**Pantothenate kinase (At4g35360) in Arabidopsis thaliana [AT4G35360]**

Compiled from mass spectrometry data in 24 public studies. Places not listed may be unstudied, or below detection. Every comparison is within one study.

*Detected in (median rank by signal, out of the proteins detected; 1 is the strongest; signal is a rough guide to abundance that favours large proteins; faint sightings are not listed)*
* leaf trichomes  no. 510 of 940 (1 study)
* leaf epidermis (Arabidopsis thaliana with Fusarium graminearum)  no. 1300 of 3600 (1 study)
* leaf epidermis  no. 1400 of 3700 (1 study)
* seed  no. 2200 of 7800 (1 study)
* shoot  no. 2000 of 5000 (2 studies, 1800 to 2200)
* root  no. 2400 of 6600 (3 studies, 1900 to 2400)
* seedling (Arabidopsis thaliana with Actinacidiphila cocklensis)  no. 1600 of 2400 (1 study)
* seedling (Arabidopsis thaliana with Actinacidiphila bryophytorum)  no. 1600 of 2400 (1 study)
* seedling  no. 2500 of 5400 (8 studies, middle half 1900 to 3000)
* leaf  no. 2200 of 3700 (3 studies, 1900 to 2900)
* whole plant  no. 2600 of 4600 (4 studies, 2400 to 3800)

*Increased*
* rosette leaves of hydroponically grown Arabidopsis thaliana Col-0 plants | simultaneous copper and iron deficiency vs control | 1.9x (n=4)
* seedlings of Arabidopsis thaliana Col-0 | 150 mM NaCl for 2 days vs untreated, in Col-0 | 2.6x (n=3)
* Arabidopsis thaliana plants | nitrogen starvation vs control with nitrogen, in atg5 knockout | 1.6x (n=4)
* Arabidopsis thaliana plants | nitrogen starvation vs control with nitrogen, in atg7 knockout | 1.5x (n=4)